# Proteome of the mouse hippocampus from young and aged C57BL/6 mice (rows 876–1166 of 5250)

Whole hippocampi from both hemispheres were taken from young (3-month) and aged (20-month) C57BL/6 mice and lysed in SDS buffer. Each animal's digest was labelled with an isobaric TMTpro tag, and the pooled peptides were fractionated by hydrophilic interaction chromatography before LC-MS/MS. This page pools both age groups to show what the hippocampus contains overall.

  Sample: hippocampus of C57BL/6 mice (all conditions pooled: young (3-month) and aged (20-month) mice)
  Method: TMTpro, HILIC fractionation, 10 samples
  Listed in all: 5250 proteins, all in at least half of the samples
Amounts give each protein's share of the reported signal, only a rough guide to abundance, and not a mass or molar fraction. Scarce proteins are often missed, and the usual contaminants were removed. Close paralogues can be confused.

Gene,Description,Amount (%)
Ptbp2,Polypyrimidine tract-binding protein 2,0.031
Map7d2,MAP7 domain-containing protein 2,0.031
Vcam1,Vascular cell adhesion protein 1,0.031
Ttr,Transthyretin,0.031
Rab1a,Ras-related protein Rab-1A,0.031
Abi1,Abl interactor 1,0.031
Clic6,Chloride intracellular channel protein 6,0.031
Oat,"Ornithine aminotransferase, mitochondrial",0.031
Rpl13a,Large ribosomal subunit protein uL13,0.031
Plch2,"1-phosphatidylinositol 4,5-bisphosphate phosphodiesterase eta-2",0.031
Sipa1l3,Signal-induced proliferation-associated 1-like protein 3,0.031
Lmo7,LIM domain only 7,0.031
Hgs,Hepatocyte growth factor-regulated tyrosine kinase substrate,0.031
Oga,Protein O-GlcNAcase,0.031
Dnajc5,DnaJ homolog subfamily C member 5,0.03
Hsd17b4,Peroxisomal multifunctional enzyme type 2,0.03
Cdc37,Hsp90 co-chaperone Cdc37,0.03
Exoc8,Exocyst complex component 8,0.03
Sncb,Beta-synuclein,0.03
Anp32a,Acidic leucine-rich nuclear phosphoprotein 32 family member A,0.03
Strn3,Striatin-3,0.03
Acsl6,Long-chain-fatty-acid--CoA ligase 6,0.03
Snap25,Synaptosomal-associated protein 25,0.03
Uso1,General vesicular transport factor p115,0.03
Aldh9a1,4-trimethylaminobutyraldehyde dehydrogenase,0.03
Ttc7b,Tetratricopeptide repeat protein 7B,0.03
Stx1a,Syntaxin-1A,0.03
Flot2,Flotillin-2,0.03
Relch,RAB11-binding protein RELCH,0.03
Syt12,Synaptotagmin-12,0.03
Ndufa2,NADH dehydrogenase [ubiquinone] 1 alpha subcomplex subunit 2,0.03
Gsk3b,Glycogen synthase kinase-3 beta,0.03
Vcan,Versican core protein,0.03
Gpd1l,Glycerol-3-phosphate dehydrogenase 1-like protein,0.03
Copb1,Coatomer subunit beta,0.03
Ccar2,Cell cycle and apoptosis regulator protein 2,0.03
Itgav,Integrin alpha-V,0.03
Copb2,Coatomer subunit beta',0.03
Clu,Clusterin,0.03
G3bp2,Ras GTPase-activating protein-binding protein 2,0.03
Eef1d,Elongation factor 1-delta,0.03
Nup93,Nuclear pore complex protein Nup93,0.029
Omg,Oligodendrocyte-myelin glycoprotein,0.029
Hadhb,"Trifunctional enzyme subunit beta, mitochondrial",0.029
Tubb2a,Tubulin beta-2A chain,0.029
Sh3glb2,Endophilin-B2,0.029
Mtdh,Protein LYRIC,0.029
Crk,Adapter molecule crk,0.029
Cacybp,Calcyclin-binding protein,0.029
Mthfd1l,"Monofunctional C1-tetrahydrofolate synthase, mitochondrial",0.029
Ajm1,Apical junction component 1 homolog,0.029
Dync1li2,Cytoplasmic dynein 1 light intermediate chain 2,0.029
Tanc2,Protein TANC2,0.029
Wdr48,WD repeat-containing protein 48,0.029
Vars1,Valine--tRNA ligase,0.029
Ranbp2,E3 SUMO-protein ligase RanBP2,0.029
Exoc2,Exocyst complex component 2,0.029
Rars1,"Arginine--tRNA ligase, cytoplasmic",0.029
Cdh13,Cadherin-13,0.029
Cnn3,Calponin-3,0.029
H1-0,Histone H1.0,0.029
Arhgef7,Rho guanine nucleotide exchange factor 7,0.029
Sec23ip,SEC23-interacting protein,0.029
Psmc5,26S proteasome regulatory subunit 8,0.029
Ccdc88a,Girdin,0.029
Rpl3,Large ribosomal subunit protein uL3,0.029
Rab11b/Rab11a,Ras-related protein Rab-11B,0.029
Set,Protein SET,0.029
Fech,"Ferrochelatase, mitochondrial",0.029
Rps2,Small ribosomal subunit protein uS5,0.029
Hmgn5,High mobility group nucleosome-binding domain-containing protein 5,0.029
Ctnnd1,Catenin delta-1,0.029
Wdfy3,WD repeat and FYVE domain-containing protein 3,0.029
Mif,Macrophage migration inhibitory factor,0.029
Psma5,Proteasome subunit alpha type-5,0.029
Pitpnb,Phosphatidylinositol transfer protein beta isoform,0.029
Prickle2,Prickle-like protein 2,0.029
Cntnap1,Contactin-associated protein 1,0.029
Pak2,Serine/threonine-protein kinase PAK 2,0.028
Adgrb3,Adhesion G protein-coupled receptor B3,0.028
Phb1,Prohibitin 1,0.028
Ampd2,AMP deaminase 2,0.028
Ccdc177,Coiled-coil domain-containing protein 177,0.028
Akr1a1,Aldo-keto reductase family 1 member A1,0.028
Luzp1,Leucine zipper protein 1,0.028
Cald1,Caldesmon 1,0.028
Pitpnm2,Membrane-associated phosphatidylinositol transfer protein 2,0.028
Gcn1,Stalled ribosome sensor GCN1,0.028
Plxnb1,Plexin-B1,0.028
Lrpap1,Alpha-2-macroglobulin receptor-associated protein,0.028
Pitrm1,"Presequence protease, mitochondrial",0.028
Cadps2,Calcium-dependent secretion activator 2,0.028
Osbp,Oxysterol-binding protein 1,0.028
Eif3j1/Eif3j2,Eukaryotic translation initiation factor 3 subunit J-A,0.028
Api5,Apoptosis inhibitor 5,0.028
Inpp4a,Inositol polyphosphate-4-phosphatase type I A,0.028
Acsl1,Long-chain-fatty-acid--CoA ligase 1,0.028
Syap1,Synapse-associated protein 1,0.028
Ptms,Parathymosin,0.028
Rbbp7,Histone-binding protein RBBP7,0.028
Ylpm1,YLP motif-containing protein 1,0.028
Hnrnpab,Heterogeneous nuclear ribonucleoprotein A/B,0.028
Rplp2,Large ribosomal subunit protein P2,0.028
Gapvd1,GTPase-activating protein and VPS9 domain-containing protein 1,0.028
Pgd,"6-phosphogluconate dehydrogenase, decarboxylating",0.028
Psmc4,26S proteasome regulatory subunit 6B,0.028
Slc6a11,Sodium- and chloride-dependent GABA transporter 3,0.028
Map2k4,Dual specificity mitogen-activated protein kinase kinase 4,0.028
Ndufa9,"NADH dehydrogenase [ubiquinone] 1 alpha subcomplex subunit 9, mitochondrial",0.028
Atl1,Atlastin-1,0.028
Mcu,"Calcium uniporter protein, mitochondrial",0.028
Sirt2,NAD-dependent protein deacetylase sirtuin-2,0.028
Gart,Trifunctional purine biosynthetic protein adenosine-3,0.028
Ubqln2,Ubiquilin-2,0.028
Ppa2,"Inorganic pyrophosphatase 2, mitochondrial",0.028
Dbnl,Drebrin-like protein,0.028
Maoa,Amine oxidase [flavin-containing] A,0.028
Fmn2,Formin-2,0.028
Cadm2,Cell adhesion molecule 2,0.028
Hcfc1,Host cell factor 1,0.028
Clasp1,CLIP-associating protein 1,0.028
Eif3l,Eukaryotic translation initiation factor 3 subunit L,0.028
Coro1c,Coronin-1C,0.028
Dclk2,Serine/threonine-protein kinase DCLK2,0.028
Arfgef3,Brefeldin A-inhibited guanine nucleotide-exchange protein 3,0.027
Sae1,SUMO-activating enzyme subunit 1,0.027
Ckap4,Cytoskeleton-associated protein 4,0.027
Kars1,Lysine--tRNA ligase,0.027
Eif3d,Eukaryotic translation initiation factor 3 subunit D,0.027
Aldh1b1,"Aldehyde dehydrogenase X, mitochondrial",0.027
Prkar2a,cAMP-dependent protein kinase type II-alpha regulatory subunit,0.027
Nid1,Nidogen-1,0.027
Tpt1,Translationally-controlled tumor protein,0.027
Dgkb,Diacylglycerol kinase beta,0.027
Prnp,Major prion protein,0.027
Purb,Transcriptional regulator protein Pur-beta,0.027
Tfrc,Transferrin receptor protein 1,0.027
Cpne1,Copine-1,0.027
Syp,Synaptophysin,0.027
Acsl3,Fatty acid CoA ligase Acsl3,0.027
Dagla,Diacylglycerol lipase-alpha,0.027
Hnrnpdl,Heterogeneous nuclear ribonucleoprotein D-like,0.027
Pcbp2,Poly(rC)-binding protein 2,0.027
Fermt2,Fermitin family homolog 2,0.027
Trap1,"Heat shock protein 75 kDa, mitochondrial",0.027
Apoa1,Apolipoprotein A-I,0.027
Ppme1,Protein phosphatase methylesterase 1,0.027
Nomo1,BOS complex subunit NOMO1,0.027
Scai,Protein SCAI,0.027
Psmd11,26S proteasome non-ATPase regulatory subunit 11,0.027
Serpinb1a,Leukocyte elastase inhibitor A,0.027
Gucy1a2,Guanylate cyclase soluble subunit alpha-2,0.027
Camk2d,Calcium/calmodulin-dependent protein kinase type II subunit delta,0.027
Ipo5,Importin-5,0.027
Fmnl2,Formin-like protein 2,0.027
Ptk2,Focal adhesion kinase 1,0.027
Cacna1a,Voltage-dependent P/Q-type calcium channel subunit alpha-1A,0.027
Coro7,Coronin-7,0.027
Pdap1,28 kDa heat- and acid-stable phosphoprotein,0.027
Cars1,"Cysteine--tRNA ligase, cytoplasmic",0.027
Ccdc6,Coiled-coil domain-containing protein 6,0.027
Txn,Thioredoxin,0.027
Paics,Bifunctional phosphoribosylaminoimidazole carboxylase/phosphoribosylaminoimidazole succinocarboxamide synthetase,0.027
Top1,DNA topoisomerase 1,0.027
Dgkg,Diacylglycerol kinase gamma,0.027
Gpm6b,Neuronal membrane glycoprotein M6-b,0.027
Idh3g,"Isocitrate dehydrogenase [NAD] subunit gamma 1, mitochondrial",0.027
Park7,Parkinson disease protein 7 homolog,0.027
Rala,Ras-related protein Ral-A,0.027
Grm7,Metabotropic glutamate receptor 7,0.026
Cplx2,Complexin-2,0.026
Robo2,Roundabout homolog 2,0.026
Dnajc11,DnaJ homolog subfamily C member 11,0.026
Cycs,"Cytochrome c, somatic",0.026
Anxa7,Annexin A7,0.026
C1qbp,"Complement component 1 Q subcomponent-binding protein, mitochondrial",0.026
Daam1,Disheveled-associated activator of morphogenesis 1,0.026
Hebp1,Heme-binding protein 1,0.026
Rab14,Ras-related protein Rab-14,0.026
Arhgef12,Rho guanine nucleotide exchange factor 12,0.026
Snph,Syntaphilin,0.026
Snap29,Synaptosomal-associated protein 29,0.026
Sv2a,Synaptic vesicle glycoprotein 2A,0.026
Abcb1a,ATP-dependent translocase ABCB1,0.026
Gas7,Growth arrest-specific protein 7,0.026
Cmas,N-acylneuraminate cytidylyltransferase,0.026
Camkk2,Calcium/calmodulin-dependent protein kinase kinase 2,0.026
Dip2b,Disco-interacting protein 2 homolog B,0.026
Emc1,ER membrane protein complex subunit 1,0.026
Rgs7,Regulator of G-protein signaling 7,0.026
Sf3a1,Splicing factor 3A subunit 1,0.026
Asrgl1,Isoaspartyl peptidase/L-asparaginase,0.026
Cd47,Leukocyte surface antigen CD47,0.026
Farp1,"FERM, ARHGEF and pleckstrin domain-containing protein 1",0.026
Kit,Mast/stem cell growth factor receptor Kit,0.026
Nfs1,Cysteine desulfurase,0.026
Myl6,Myosin light polypeptide 6,0.026
Tcerg1,Transcription elongation regulator 1,0.026
Exoc6b,Exocyst complex component 6B,0.026
Suclg2,"Succinate--CoA ligase [GDP-forming] subunit beta, mitochondrial",0.026
Dnajb1,DnaJ homolog subfamily B member 1,0.026
Capn5,Calpain-5,0.026
Wnk2,Serine/threonine-protein kinase WNK2,0.026
Sfxn1,Sideroflexin-1,0.026
Hdgfl3,Hepatoma-derived growth factor-related protein 3,0.026
Uba6,Ubiquitin-like modifier-activating enzyme 6,0.026
Mobp,Myelin-associated oligodendrocyte basic protein,0.026
Actr2,Actin-related protein 2,0.026
Hars1,"Histidine--tRNA ligase, cytoplasmic",0.026
Smc3,Structural maintenance of chromosomes protein 3,0.026
Ppif,"Peptidyl-prolyl cis-trans isomerase F, mitochondrial",0.026
Dbi,Acyl-CoA-binding protein,0.026
Nptx1,Neuronal pentraxin-1,0.026
Pdhb,"Pyruvate dehydrogenase E1 component subunit beta, mitochondrial",0.026
Rpl13,Large ribosomal subunit protein eL13,0.026
Mark3,MAP/microtubule affinity-regulating kinase 3,0.026
Prkar1a,cAMP-dependent protein kinase type I-alpha regulatory subunit,0.025
Lars1,"Leucine--tRNA ligase, cytoplasmic",0.025
Ap1g1,AP-1 complex subunit gamma-1,0.025
Cnot1,CCR4-NOT transcription complex subunit 1,0.025
Hnrnpd,Heterogeneous nuclear ribonucleoprotein D0,0.025
Plcl1,Inactive phospholipase C-like protein 1,0.025
Tagln3,Transgelin-3,0.025
Mccc1,"Methylcrotonoyl-CoA carboxylase subunit alpha, mitochondrial",0.025
Tst,Thiosulfate sulfurtransferase,0.025
Atp1b3,Sodium/potassium-transporting ATPase subunit beta-3,0.025
Acot13,Acyl-coenzyme A thioesterase 13,0.025
Hepacam,Hepatic and glial cell adhesion molecule,0.025
Rimbp2,RIMS-binding protein 2,0.025
Wdr47,WD repeat-containing protein 47,0.025
Adap1,ArfGAP with dual PH domains 1,0.025
Adgrl1,Adhesion G protein-coupled receptor L1,0.025
Atxn2l,Ataxin-2-like protein,0.025
Coro1b,Coronin-1B,0.025
Ksr1,Kinase suppressor of Ras 1,0.025
Nipsnap2,Protein NipSnap homolog 2,0.025
Fmnl1,Formin-like protein 1,0.025
Pdxp,Chronophin,0.025
Slc25a11,Mitochondrial 2-oxoglutarate/malate carrier protein,0.025
Ehbp1,EH domain-binding protein 1,0.025
Mapre1,Microtubule-associated protein RP/EB family member 1,0.025
Crat,Carnitine O-acetyltransferase,0.025
Dock10,Dedicator of cytokinesis protein 10,0.025
Elfn2,Protein phosphatase 1 regulatory subunit 29,0.025
Micu1,"Calcium uptake protein 1, mitochondrial",0.025
Psma7,Proteasome subunit alpha type-7,0.025
Nrgn,Neurogranin,0.025
Ntm,Neurotrimin,0.025
Rabl6,Rab-like protein 6,0.025
Srsf1,Serine/arginine-rich splicing factor 1,0.025
Cul4b,Cullin-4B,0.025
Pkp4,Plakophilin-4,0.025
Ranbp1,Ran-specific GTPase-activating protein,0.025
Gpm6a,Neuronal membrane glycoprotein M6-a,0.025
Fkbp5,Peptidyl-prolyl cis-trans isomerase FKBP5,0.025
Puf60,Poly(U)-binding-splicing factor PUF60,0.025
Txnl1,Thioredoxin-like protein 1,0.025
Syt7,Synaptotagmin-7,0.025
Qdpr,Dihydropteridine reductase,0.025
Psd,PH and SEC7 domain-containing protein 1,0.025
Nolc1,Nucleolar and coiled-body phosphoprotein 1,0.024
Rpl8,Large ribosomal subunit protein uL2,0.024
Acin1,Apoptotic chromatin condensation inducer in the nucleus,0.024
Eif3c,Eukaryotic translation initiation factor 3 subunit C,0.024
Prmt1,Protein arginine N-methyltransferase 1,0.024
Ngef,Ephexin-1,0.024
Mlec,Malectin,0.024
Bclaf1,Bcl-2-associated transcription factor 1,0.024
Rap1gap2,Rap1 GTPase-activating protein 2,0.024
Acss2,"Acetyl-coenzyme A synthetase, cytoplasmic",0.024
Arpc5l,Actin-related protein 2/3 complex subunit 5-like protein,0.024
Ddx19a,ATP-dependent RNA helicase DDX19A,0.024
Dgki,Diacylglycerol kinase iota,0.024
Spr,Sepiapterin reductase,0.024
Hspe1,"10 kDa heat shock protein, mitochondrial",0.024
Nucb1,Nucleobindin-1,0.024
Gad1,Glutamate decarboxylase 1,0.024
Rpl35a,Large ribosomal subunit protein eL33,0.024
Prkcsh,Glucosidase 2 subunit beta,0.024
Tubb3,Tubulin beta-3 chain,0.024
Rpl7a,Large ribosomal subunit protein eL8,0.024
Zfr,Zinc finger RNA-binding protein,0.024
Ptprn2,Receptor-type tyrosine-protein phosphatase N2,0.024
Ndufa8,NADH dehydrogenase [ubiquinone] 1 alpha subcomplex subunit 8,0.024
Snx5,Sorting nexin-5,0.024
Map7d1,MAP7 domain-containing protein 1,0.024
Rpn2,Dolichyl-diphosphooligosaccharide--protein glycosyltransferase subunit 2,0.024
Mmut,"Methylmalonyl-CoA mutase, mitochondrial",0.024
Ruvbl2,RuvB-like 2,0.024
Usp15,Ubiquitin carboxyl-terminal hydrolase 15,0.024
Adss2,Adenylosuccinate synthetase isozyme 2,0.024